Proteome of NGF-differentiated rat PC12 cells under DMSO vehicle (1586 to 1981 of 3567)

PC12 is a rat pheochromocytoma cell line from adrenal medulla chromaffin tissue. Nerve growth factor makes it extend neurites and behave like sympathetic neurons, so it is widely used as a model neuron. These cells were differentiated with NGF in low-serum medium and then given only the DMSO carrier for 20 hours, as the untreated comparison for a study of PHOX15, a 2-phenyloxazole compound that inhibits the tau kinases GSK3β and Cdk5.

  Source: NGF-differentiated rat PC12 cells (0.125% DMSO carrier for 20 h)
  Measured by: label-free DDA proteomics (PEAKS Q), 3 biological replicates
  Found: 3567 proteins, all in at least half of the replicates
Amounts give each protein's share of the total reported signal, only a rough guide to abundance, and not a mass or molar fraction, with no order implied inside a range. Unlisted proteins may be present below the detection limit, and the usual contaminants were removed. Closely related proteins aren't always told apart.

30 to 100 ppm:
  Aarsd1 – Alanyl-tRNA editing protein Aarsd1
  Abcf1 – ATP-binding cassette sub-family F member 1
  Abcf2 – ATP-binding cassette subfamily F member 2
  Abhd10 – Palmitoyl-protein thioesterase ABHD10, mitochondrial
  Abraxas2 – Abraxas 2, BRISC complex subunit
  Acaa2 – 3-ketoacyl-CoA thiolase, mitochondrial
  Acad9 – Complex I assembly factor ACAD9, mitochondrial
  Acadm – Medium-chain specific acyl-CoA dehydrogenase, mitochondrial
  Acot8 – Acyl-coenzyme A thioesterase 8
  Acsl1 – Long-chain-fatty-acid--CoA ligase 1
  Actr1b – ARP1 actin-related protein 1 homolog B (Yeast)
  Adsl – Adenylosuccinate lyase
  Ahcyl2 – Adenosylhomocysteinase-like 2
  Alad – Delta-aminolevulinic acid dehydratase
  Aldh16a1 – Aldehyde dehydrogenase family 16 member A1
  Aldh4a1 – Aldehyde dehydrogenase family 4 member A1
  Ampd3 – AMP deaminase 3
  Ankhd1 – Ankyrin repeat and KH domain-containing 1
  Ankrd17 – Ankyrin repeat domain 17
  Anxa10 – Annexin A10
  Ap1m1 – AP-1 complex subunit mu-1
  Appl1 – Adaptor protein, phosphotyrosine-interacting with PH domain and leucine zipper 1
  Arfgap1 – ADP-ribosylation factor GTPase-activating protein 1
  Arfgap2 – ADP-ribosylation factor GTPase-activating protein 2
  Arhgef2 – Rho guanine nucleotide exchange factor 2
  Armc10 – Armadillo repeat-containing protein 10
  Armc6 – Armadillo repeat containing 6
  Armcx2 – Armadillo repeat-containing, X-linked 2
  Aspscr1 – ASPSCR1 tether for SLC2A4, UBX domain-containing
  Atg4b – Cysteine protease ATG4B
  Atl2 – Atlastin GTPase 2
  Atp13a1 – Endoplasmic reticulum transmembrane helix translocase
  Atp2b1 – Plasma membrane calcium-transporting ATPase 1
  Atp6ap1 – V-type proton ATPase subunit S1
  Atp6v1d – V-type proton ATPase subunit D
  Atp7a – Copper-transporting ATPase 1
  Bdh1 – D-beta-hydroxybutyrate dehydrogenase, mitochondrial
  Blvra – Biliverdin reductase A
  Brox – BRO1 domain-containing protein BROX
  Bud31 – Protein BUD31 homolog
  Bzw2 – eIF5-mimic protein 1
  Cadps2 – Calcium-dependent secretion activator 2
  Camk2b – Calcium/calmodulin-dependent protein kinase type II subunit beta
  Cap2 – Adenylyl cyclase-associated protein 2
  Cars – Cysteinyl-tRNA synthetase
  Cat – Catalase
  Cbr1 – Carbonyl reductase [NADPH] 1
  Ccdc58 – Coiled-coil domain-containing protein 58
  Cdc16 – CDC16 cell division cycle 16 homolog (S. cerevisiae)
  Cdc42bpb – Serine/threonine-protein kinase MRCK beta
  Cdc73 – Parafibromin
  Cdk1 – Cyclin-dependent kinase 1
  Cdk18 – Cyclin-dependent kinase 18
  Celf1 – CUGBP Elav-like family member 1
  Cers5 – Ceramide synthase 5
  Cfdp1 – Craniofacial development protein 1
  Chm – Rab proteins geranylgeranyltransferase component A 1
  Chtop – Chromatin target of PRMT1 protein
  Cirbp – Cold-inducible RNA-binding protein
  Cisd2 – CDGSH iron sulfur domain 2
  Cisd3 – CDGSH iron sulfur domain 3
  Ckap5 – Cytoskeleton-associated protein 5
  Clint1 – Clathrin interactor 1
  Clns1a – Methylosome subunit pICln
  Cmpk1 – UMP-CMP kinase
  Cnot9 – CCR4-NOT transcription complex subunit 9
  Commd10 – COMM domain containing 10, isoform CRA_a
  Copg2 – Coatomer subunit gamma-2
  Cox15 – COX15 homolog, cytochrome c oxidase assembly protein (Yeast), isoform CRA_a
  Cpne1 – Copine-1
  Cpq – Carboxypeptidase Q
  Cpsf7 – Cleavage and polyadenylation specificity factor subunit 7
  Crkl – Crk-like protein
  Csnk2b – Casein kinase II subunit beta
  Cstf2 – Cleavage stimulation factor subunit 2
  Ctbp2 – C-terminal-binding protein 2
  Ctnnd1 – Catenin (Cadherin associated protein), delta 1 (Predicted), isoform CRA_a
  Cul4b – Cullin 4B
  Custos – Protein CUSTOS
  Cyp20a1 – Cytochrome P450 20A1
  Cyp51a1 – Lanosterol 14-alpha demethylase
  Dcaf7 – DDB1 and CUL4-associated factor 7
  Dcps – m7GpppX diphosphatase
  Dctn3 – Dynactin subunit 3
  Dctn4 – Dynactin subunit 4
  Ddx23 – RNA helicase
  Ddx46 – Probable ATP-dependent RNA helicase DDX46
  Dhfr – Dihydrofolate reductase
  Dkc1 – H/ACA ribonucleoprotein complex subunit DKC1
  Dnajb1 – DnaJ (Hsp40) homolog, subfamily B, member 1 (Predicted), isoform CRA_b
  Dnajc9 – DnaJ (Hsp40) homolog, subfamily C, member 9 (Predicted)
  Dnm2 – Dynamin GTPase
  Dpp7 – Dipeptidyl peptidase 2
  Drg1 – Developmentally-regulated GTP-binding protein 1
  Dst – Dystonin
  Dut – Deoxyuridine 5'-triphosphate nucleotidohydrolase
  Edc4 – Enhancer of mRNA-decapping protein 4
  Efhd2 – EF-hand domain-containing protein D2
  Eif2b4 – Translation initiation factor eIF2B subunit delta
  Eif4ebp1 – Eukaryotic translation initiation factor 4E-binding protein 1
  Eif4g3 – Eukaryotic translation initiation factor 4 gamma, 3
  Eif5b – Eukaryotic translation initiation factor 5B
  Elavl3 – ELAV-like protein
  Emc2 – ER membrane protein complex subunit 2
  Emc3 – ER membrane protein complex subunit 3
  Emc8 – ER membrane protein complex subunit 8
  Epb41l1 – Band 4.1-like protein 1
  Epb41l2 – Erythrocyte membrane protein band 4.1-like 2
  Epdr1 – Mammalian ependymin-related protein 1
  Ergic1 – Endoplasmic reticulum-golgi intermediate compartment 1
  Erlin2 – Erlin-2
  Etfdh – Electron transfer flavoprotein-ubiquinone oxidoreductase, mitochondrial
  Ethe1 – ETHE1, persulfide dioxygenase
  Exosc6 – Exosome component 6
  Fam120a – Family with sequence similarity 120A
  Fam136a – Protein FAM136A
  Fam169a – Family with sequence similarity 169, member A
  Fam98a – Protein FAM98A
  Far1 – Fatty acyl-CoA reductase
  Fbln1 – Fibulin-1
  Fbxo7 – F-box only protein 7
  Fis1 – Mitochondrial fission 1 protein
  Fkbp15 – Peptidylprolyl isomerase
  Fkbp5 – Peptidylprolyl isomerase
  Flot2 – Flotillin-2
  Fnta – Protein farnesyltransferase/geranylgeranyltransferase type-1 subunit alpha
  Fsip2 – Fibrous sheath-interacting protein 2
  Fto – Alpha-ketoglutarate-dependent dioxygenase FTO
  Fxr1 – RNA-binding protein FXR1
  Gabarapl2 – Gamma-aminobutyric acid receptor-associated protein-like 2
  Gale – UDP-glucose 4-epimerase
  Galnt6 – Polypeptide N-acetylgalactosaminyltransferase
  Gatad2b – GATA zinc finger domain-containing 2B
  Gba – Glucosylceramidase
  Gga2 – Golgi associated, gamma adaptin ear containing, ARF binding protein 2, isoform CRA_a
  Gipc1 – PDZ domain-containing protein GIPC1
  Gm2a – GM2 ganglioside activator
  Gnai1 – Guanine nucleotide-binding protein G(i) subunit alpha-1
  Gnl1 – Guanine nucleotide-binding protein-like 1
  Golga2 – Golgin subfamily A member 2
  Gpd1l – Glycerol-3-phosphate dehydrogenase
  Grn – Progranulin
  Gsk3b – Glycogen synthase kinase-3 beta
  Gss – Glutathione synthetase
  Gsta3 – Glutathione S-transferase alpha-3
  Gsta5 – Glutathione S-transferase alpha-5
  Gstk1 – Glutathione S-transferase kappa 1
  Gstm7 – Glutathione S-transferase Mu 7
  Gtf2i – General transcription factor II-I
  Guk1 – Guanylate kinase
  H3f3c – Histone H3
  Hadh – Hydroxyacyl-coenzyme A dehydrogenase, mitochondrial
  Hagh – Hydroxyacylglutathione hydrolase, mitochondrial
  Hat1 – Histone acetyltransferase type B catalytic subunit
  Hbs1l – HBS1-like protein
  Hdac1l – Histone deacetylase 1
  Hectd1 – HECT-type E3 ubiquitin transferase
  Hexa – Beta-hexosaminidase subunit alpha
  Hexb – Beta-hexosaminidase subunit beta
  Htra1 – Serine protease HTRA1
  Hypk – Huntingtin-interacting protein K
  Idi1 – Isopentenyl-diphosphate Delta-isomerase 1
  Ilk – Scaffold protein ILK
  Iqgap2 – IQ motif-containing GTPase-activating protein 2
  Irf2bpl – Probable E3 ubiquitin-protein ligase IRF2BPL
  Itfg1 – T-cell immunomodulatory protein
  Itga1 – Integrin alpha-1
  Itpr3 – Inositol 1,4,5-trisphosphate-gated calcium channel ITPR3
  Jup – Junction plakoglobin
  Kntc1 – Kinetochore associated 1 (Predicted)
  Krt7 – Keratin, type II cytoskeletal 7
  Lamtor1 – Ragulator complex protein LAMTOR1
  Larp1 – La ribonucleoprotein 1, translational regulator
  Lgalsl – Galectin
  Lgmn – Legumain
  Lmnb2 – Lamin B2
  LOC100912599 – NADH dehydrogenase [ubiquinone] iron-sulfur protein 6, mitochondrial
  LOC102552182 – L antigen family member 3-like
  LOC688981 – Similar to 60S ribosomal protein L26 (Silica-induced gene 20 protein) (SIG-20)
  Lrrc40 – Leucine-rich repeat-containing 40
  Lrrfip2 – Leucine-rich repeat flightless-interacting protein 2
  Lsm2 – LSM2 homolog, U6 small nuclear RNA and mRNA degradation-associated
  Lsm4 – U6 snRNA-associated Sm-like protein LSm4
  Lsm6 – RCG51654, isoform CRA_a
  Lsm7 – LSM7 homolog, U6 small nuclear RNA and mRNA degradation-associated
  Luc7l3 – LUC7-like 3 pre-mRNA-splicing factor
  Lypla2 – Acyl-protein thioesterase 2
  Madd – MAP kinase-activating death domain protein
  Map1lc3a – Microtubule-associated protein 1 light chain 3 alpha
  Map1s – Microtubule-associated protein 1S
  Map2k4 – Mitogen-activated protein kinase kinase 4
  Mapk12 – Mitogen-activated protein kinase 12
  Mapre2 – Microtubule-associated protein RP/EB family member 2
  Mat2b – Methionine adenosyltransferase 2 subunit beta
  Mbnl2 – Muscleblind-like protein 2
  Mcmbp – Mini-chromosome maintenance complex-binding protein
  Memo1 – Protein MEMO1
  Mpc1 – Mitochondrial pyruvate carrier 1
  Mpp2 – MAGUK p55 subfamily member 2
  Mrps36 – Mitochondrial ribosomal protein S36
  Mta2 – Metastasis-associated 1 family, member 2
  Mtmr7 – Phosphatidylinositol-3-phosphate phosphatase
  Mvp – Major vault protein
  Myo1d – Unconventional myosin-Id
  Myo5c – Myosin VC
  Nae1 – NEDD8-activating enzyme E1 regulatory subunit
  Naga – Alpha-N-acetylgalactosaminidase
  Ncln – BOS complex subunit NCLN
  Ndrg2 – Protein NDRG2
  Ndrg4 – Protein NDRG4
  Ndufa10 – NADH dehydrogenase [ubiquinone] 1 alpha subcomplex subunit 10, mitochondrial
  Ndufa13 – Complex I-B16.6
  Ndufa9 – NADH dehydrogenase [ubiquinone] 1 alpha subcomplex subunit 9, mitochondrial
  Ndufc2 – NADH dehydrogenase [ubiquinone] 1 subunit C2
  Ndufs2 – NADH dehydrogenase [ubiquinone] iron-sulfur protein 2, mitochondrial
  Ndufs3 – Complex I-30kD
  Ndufs7 – Complex I-20kD
  Ndufv2 – NADH dehydrogenase [ubiquinone] flavoprotein 2, mitochondrial
  Nfs1 – Cysteine desulfurase
  Nit2 – Omega-amidase NIT2
  Nop10 – Nucleolar protein 10
  Npdc1 – Neural proliferation, differentiation and control, 1
  Npm3 – Nucleophosmin/nucleoplasmin, 3
  Nqo1 – NAD(P)H dehydrogenase [quinone] 1
  Nsun2 – NOL1/NOP2/Sun domain family member 2
  Nt5c2 – Cytosolic purine 5'-nucleotidase
  Nt5dc2 – 5'-nucleotidase domain-containing protein 2
  Nubp2 – Cytosolic Fe-S cluster assembly factor NUBP2
  Nucb2 – Nucleobindin-2
  Nucks1 – Nuclear ubiquitous casein and cyclin-dependent kinase substrate 1
  Nudcd1 – NudC domain-containing protein 1
  Nudcd2 – NudC domain-containing protein 2
  Nudt14 – Nudix (Nucleoside diphosphate linked moiety X)-type motif 14 (Predicted)
  Nudt5 – ADP-sugar pyrophosphatase
  Nup153 – Nuclear pore complex protein Nup153
  Nup155 – Nuclear pore complex protein Nup155
  Nup35 – Nucleoporin NUP35
  Nup37 – Nucleoporin 37
  Nup43 – LOC683983 protein
  Ogt – UDP-N-acetylglucosamine--peptide N-acetylglucosaminyltransferase 110 kDa subunit
  Os9 – Protein OS-9
  Pacsin1 – Protein kinase C and casein kinase substrate in neurons protein 1
  Pcdh1 – Protocadherin 1
  Pcnp – PEST proteolytic signal-containing nuclear protein
  Pcyt1a – Choline-phosphate cytidylyltransferase A
  Pcyt2 – Ethanolamine-phosphate cytidylyltransferase
  Pdlim5 – PDZ and LIM domain protein 5
  Pdxdc1 – Pyridoxal-dependent decarboxylase domain-containing 1
  Pdxk – Pyridoxal kinase
  Pgk2 – Phosphoglycerate kinase
  Pgm2l1 – Phosphoglucomutase 2-like 1
  Pgm3 – Phosphoacetylglucosamine mutase
  Phox2a – Paired mesoderm homeobox protein 2A
  Phyhipl – Phytanoyl-CoA hydroxylase-interacting protein-like
  Picalm – Phosphatidylinositol-binding clathrin assembly protein
  Plaa – Phospholipase A-2-activating protein
  Plcb3 – 1-phosphatidylinositol 4,5-bisphosphate phosphodiesterase beta-3
  Plod2 – Procollagen-lysine,2-oxoglutarate 5-dioxygenase 2
  Plpbp – Pyridoxal phosphate homeostasis protein
  Pmm2 – Phosphomannomutase
  Pmpcb – Mitochondrial-processing peptidase subunit beta
  Pnkp – Polynucleotide kinase 3'-phosphatase
  Pnn – Pinin
  Pofut1 – GDP-fucose protein O-fucosyltransferase 1
  Poldip2 – DNA polymerase delta-interacting protein 2
  Polr2a – DNA-directed RNA polymerase subunit
  Polr2b – DNA-directed RNA polymerase subunit beta
  Polr2e – DNA-directed RNA polymerases I, II, and III subunit RPABC1
  Ppl – Periplakin
  Ppm1b – Protein-serine/threonine phosphatase
  Ppp2ca – Serine/threonine-protein phosphatase 2A catalytic subunit alpha isoform
  Ppp3r1 – Calcineurin subunit B type 1
  Ppp6r1 – Protein phosphatase 6, regulatory subunit 1
  Ppp6r3 – Protein phosphatase 6, regulatory subunit 3
  Praf2 – PRA1 family protein
  Prkca – Protein kinase C alpha type
  Prkcb – Protein kinase C beta type
  Prpf31 – Pre-mRNA-processing factor 31
  Prpf6 – Pre-mRNA-processing factor 6
  Prpsap1 – Phosphoribosyl pyrophosphate synthase-associated protein 1
  Psmf1 – Proteasome inhibitor PI31 subunit
  Ptbp3 – Polypyrimidine tract-binding protein 3
  Ptgfrn – Prostaglandin F2 receptor negative regulator
  Ptgr2 – Prostaglandin reductase 2
  Ptk7 – Protein tyrosine kinase 7
  Ptpn23 – Tyrosine-protein phosphatase non-receptor type 23
  Ptpn9 – Tyrosine-protein phosphatase non-receptor type 9
  Ptrh2 – Aminoacyl-tRNA hydrolase
  Pus7 – Pseudouridine synthase 7
  Pycr1 – Pyrroline-5-carboxylate reductase
  Pym1 – PYM homolog 1, exon junction complex-associated factor
  Rab2b – RAB2B, member RAS oncogene family
  Rabggta – Geranylgeranyl transferase type-2 subunit alpha
  Rac2 – Rac family small GTPase 2
  Rala – Ras-related protein Ral-A
  Rbm42 – RNA-binding protein 42
  Rbmxl1 – RNA binding motif protein, X-linked-like-1
  Rbx1 – E3 ubiquitin-protein ligase RBX1
  Rcor1 – REST corepressor 1
  Reep6 – Receptor expression-enhancing protein 6
  Rfc5 – Replication factor C (Activator 1) 5
  RGD1559903 – Similar to RIKEN cDNA 1700049L16
  RGD1560402 – Phosphoglycerate kinase
  RGD1561590 – 18 kDa Sin3-associated polypeptide
  Rida – 2-iminobutanoate/2-iminopropanoate deaminase
  Rpl3l – Ribosomal protein L3-like
  Rps29 – Small ribosomal subunit protein uS14
  Rrbp1 – Ribosome-binding protein 1
  Samm50 – Sorting and assembly machinery component 50 homolog
  Sart3 – Spliceosome-associated factor 3, U4/U6 recycling protein
  Scarb2 – Lysosome membrane protein 2
  Scfd1 – Sec1 family domain-containing protein 1
  Scp2 – Sterol carrier protein 2
  Scpep1 – Retinoid-inducible serine carboxypeptidase
  Sdf2 – Stromal cell derived factor 2 (Predicted), isoform CRA_b
  Sec16a – Protein transport protein sec16
  Sec23a – Protein transport protein SEC23
  Sec24d – SEC24 homolog D, COPII coat complex component
  Sec31a – Protein transport protein Sec31A
  Sec63 – SEC63 homolog, protein translocation regulator
  Sept6 – Septin
  Septin5 – Septin-5
  Serpine1 – Plasminogen activator inhibitor 1
  Set – Protein SET
  Sf3b6 – Splicing factor 3B, subunit 6
  Sh3gl2 – Endophilin-A1
  Sh3glb2 – Endophilin-B2
  Shtn1 – Shootin-1
  Sirt5 – NAD-dependent protein deacylase sirtuin-5, mitochondrial
  Slc25a13 – Electrogenic aspartate/glutamate antiporter SLC25A13, mitochondrial
  Slc25a22 – Mitochondrial glutamate carrier 1
  Slc30a3 – Probable proton-coupled zinc antiporter SLC30A3
  Slc7a5 – Large neutral amino acids transporter small subunit 1
  Smad2 – Mothers against decapentaplegic homolog 2
  Smarce1 – SWI/SNF-related matrix-associated actin-dependent regulator of chromatin subfamily E member 1
  Smchd1 – Structural maintenance of chromosomes flexible hinge domain-containing 1
  Smu1 – WD40 repeat-containing protein SMU1
  Snap29 – Synaptosomal-associated protein 29
  Snrnp40 – Small nuclear ribonucleoprotein U5 subunit 40
  Snrpa – U1 small nuclear ribonucleoprotein A
  Snrpb2 – RCG27500, isoform CRA_c
  Snrpc – U1 small nuclear ribonucleoprotein C
  Spcs1 – Microsomal signal peptidase 12 kDa subunit
  Sqor – Sqrdl protein
  Srp14 – Signal recognition particle 14 kDa protein
  Srp9 – Signal recognition particle 9 kDa protein
  Srpra – SRP receptor subunit alpha
  Srsf9 – Serine/arginine-rich splicing factor 9
  Stam2 – Signal transducing adapter molecule 2
  Stat1 – Signal transducer and activator of transcription
  Stx8 – Syntaxin-8
  Supt5h – Transcription elongation factor SPT5
  Syap1 – Synapse associated protein 1, isoform CRA_a
  Synj1 – Synaptojanin-1
  Sypl1 – Synaptophysin-like 1
  Tagln3 – Transgelin-3
  Tcea1 – Transcription elongation factor A protein 1
  Tcerg1 – Transcription elongation regulator 1
  Timm9 – Mitochondrial import inner membrane translocase subunit Tim9
  Tjp1 – Tight junction protein ZO-1
  Tmed4 – Transmembrane emp24 protein transport domain containing 4 (Predicted), isoform CRA_b
  Tmem43 – Transmembrane protein 43
  Tmod3 – RCG25684, isoform CRA_a
  Tmx3 – Thioredoxin-related transmembrane protein 3
  Top2a – DNA topoisomerase 2-alpha
  Tph2 – Tryptophan 5-hydroxylase 2
  Trappc3 – Trafficking protein particle complex subunit 3
  Trip12 – E3 ubiquitin-protein ligase TRIP12
  Trip13 – Pachytene checkpoint protein 2 homolog
  Trir – Telomerase RNA component interacting RNase
  Trmt1 – tRNA (guanine(26)-N(2))-dimethyltransferase
  Trmt112 – Multifunctional methyltransferase subunit TRM112-like protein
  Ttc1 – Tetratricopeptide repeat domain 1
  Txndc12 – Thioredoxin domain-containing protein 12
  Txndc15 – Thioredoxin domain-containing protein 15
  U2af1l4 – Splicing factor U2AF 26 kDa subunit
  Uba3 – NEDD8-activating enzyme E1 catalytic subunit
  Ube2k – E2 ubiquitin-conjugating enzyme
  Ubfd1 – Similar to D7Wsu128e protein
  Ubl4a – Ubiquitin-like protein 4A
  Uchl5 – Ubiquitin carboxyl-terminal hydrolase
  Usp39 – Ubiquitin specific protease 39 (Predicted), isoform CRA_b
  Vps25 – Vacuolar protein-sorting-associated protein 25
  Vps45 – Vacuolar protein sorting-associated protein 45
  Vps4a – Vacuolar protein sorting-associated protein 4A
  Vps4b – Vesicle-fusing ATPase
  Vrk1 – VRK serine/threonine kinase 1
  Wdr5 – WD repeat-containing protein 5
  Wdr7 – WD repeat-containing protein 7
  Wdr77 – Methylosome protein WDR77
  Xrcc6 – ATP-dependent DNA helicase 2 subunit 1
  Xrn2 – 5'-3' exoribonuclease
  Yif1b – Protein YIF1B
  Zc3h15 – Zinc finger CCCH domain-containing protein 15
  Zdbf2 – Zinc finger, DBF-type-containing 2
  Zpr1 – Similar to zinc finger protein (Predicted)